== Equus caballus ABCF1 – ATP-binding cassette, sub-family F (GCN20), member 1 [ENSECAP00000022858] ==

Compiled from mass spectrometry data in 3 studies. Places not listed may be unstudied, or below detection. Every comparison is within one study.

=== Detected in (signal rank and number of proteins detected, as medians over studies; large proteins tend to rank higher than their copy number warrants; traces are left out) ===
- myofibroblasts | #1600 of 3200 (1 study)
- left ventricle | #2000 of 4500 (1 study)
- articular cartilage | #1800 of 3000 (1 study)
- right atrium | #2300 of 4800 (1 study)
- right ventricle | #2300 of 4600 (1 study)
- left atrium | #2300 of 4500 (1 study)